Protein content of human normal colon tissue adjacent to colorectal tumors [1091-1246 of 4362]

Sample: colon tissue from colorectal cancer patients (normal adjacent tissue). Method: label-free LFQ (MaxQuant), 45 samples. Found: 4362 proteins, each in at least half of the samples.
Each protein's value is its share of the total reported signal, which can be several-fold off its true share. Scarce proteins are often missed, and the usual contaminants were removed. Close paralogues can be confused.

1091. GSTM3  0.019%
1092. MPC2  0.019%
1093. LRRC47  0.018%
1094. RIPK1  0.018%
1095. CCAR2  0.018%
1096. COL18A1  0.018%
1097. PARP4  0.018%
1098. ALDOC  0.018%
1099. SNRPD1  0.018%
1100. SEPTIN11  0.018%
1101. MOGS  0.018%
1102. NDUFB3  0.018%
1103. COX7C  0.018%
1104. MTCH2  0.018%
1105. PLG  0.018%
1106. SNRNP200  0.018%
1107. APOD  0.018%
1108. SYPL1  0.018%
1109. EML2  0.018%
1110. SF1  0.018%
1111. KARS1  0.018%
1112. KHSRP  0.018%
1113. DARS1  0.018%
1114. GNA11  0.018%
1115. SNX2  0.018%
1116. EHD4  0.018%
1117. EIF3I  0.018%
1118. SEC24C  0.018%
1119. CA12  0.018%
1120. HEBP2  0.018%
1121. TOMM70  0.018%
1122. RCN1  0.018%
1123. ARFGEF2  0.018%
1124. CTSA  0.018%
1125. GOLPH3L  0.018%
1126. PARVA  0.018%
1127. TPD52L2  0.018%
1128. GBP1  0.018%
1129. LYPLA1  0.018%
1130. NDUFB5  0.018%
1131. PKP2  0.018%
1132. RTCB  0.018%
1133. FBL  0.017%
1134. TNPO1  0.017%
1135. PMM2  0.017%
1136. TRMT112  0.017%
1137. ADD1  0.017%
1138. ATP6V1A  0.017%
1139. TMEM43  0.017%
1140. PPP3CA  0.017%
1141. CAMK2D  0.017%
1142. HSD17B2  0.017%
1143. ACLY  0.017%
1144. NSFL1C  0.017%
1145. USP7  0.017%
1146. UQCRQ  0.017%
1147. FAM3C  0.017%
1148. SMC3  0.017%
1149. TMED4  0.017%
1150. RAB5B  0.017%
1151. AZGP1  0.017%
1152. SCRN2  0.017%
1153. PRKACB  0.017%
1154. SEC23B  0.017%
1155. STARD10  0.017%
1156. USP5  0.017%
1157. PRPF19  0.017%
1158. IVD  0.017%
1159. PPP1R7  0.017%
1160. ACSL5  0.017%
1161. NASP  0.017%
1162. LGALS9  0.017%
1163. TOMM40  0.017%
1164. DNAJC8  0.017%
1165. CYFIP1  0.017%
1166. EIF4H  0.017%
1167. RAB4A  0.017%
1168. SAP18  0.017%
1169. SRSF4  0.017%
1170. GNPDA1  0.017%
1171. GUSB  0.017%
1172. GSS  0.017%
1173. PRPH  0.017%
1174. ZFR  0.017%
1175. NDUFA12  0.017%
1176. TRIP11  0.017%
1177. CD2AP  0.017%
1178. GGCT  0.017%
1179. CISD1  0.016%
1180. MACF1  0.016%
1181. PRKACA  0.016%
1182. MAPK3  0.016%
1183. PDCD6  0.016%
1184. COLGALT1  0.016%
1185. SEC11C  0.016%
1186. MTDH  0.016%
1187. NSF  0.016%
1188. EIF1AX  0.016%
1189. UCHL1  0.016%
1190. FERMT2  0.016%
1191. PDXK  0.016%
1192. ABHD10  0.016%
1193. IMPA1  0.016%
1194. NUDC  0.016%
1195. PAFAH1B2  0.016%
1196. CMAS  0.016%
1197. ATRN  0.016%
1198. GBA1  0.016%
1199. SNRPD2  0.016%
1200. BASP1  0.016%
1201. HTATIP2  0.016%
1202. PAICS  0.016%
1203. PARP1  0.016%
1204. TPP2  0.016%
1205. OTUB1  0.016%
1206. RSU1  0.016%
1207. F11R  0.016%
1208. IGLV3-19  0.016%
1209. NPC2  0.016%
1210. U2AF2  0.016%
1211. CPPED1  0.016%
1212. TSTD1  0.016%
1213. APOC3  0.016%
1214. PSMD2  0.016%
1215. PITPNA  0.016%
1216. EIF3M  0.016%
1217. ACP1  0.016%
1218. MAPRE1  0.016%
1219. TWF1  0.016%
1220. S100A14  0.016%
1221. MARK2  0.016%
1222. ALDH18A1  0.016%
1223. KLK1  0.016%
1224. GALK1  0.016%
1225. ARL6IP5  0.016%
1226. MPI  0.016%
1227. EXOC1  0.016%
1228. LMOD1  0.016%
1229. DCTPP1  0.016%
1230. MAT2A  0.016%
1231. SF3B3  0.016%
1232. KIF13B  0.016%
1233. PAFAH1B3  0.016%
1234. DNAJA1  0.016%
1235. ADD3  0.016%
1236. AK1  0.016%
1237. MYADM  0.016%
1238. IGKV4-1  0.016%
1239. CIRBP  0.016%
1240. LARS1  0.016%
1241. SHMT2  0.016%
1242. PTGR2  0.016%
1243. POF1B  0.016%
1244. TPMT  0.016%
1245. HARS1  0.016%
1246. DYSF  0.016%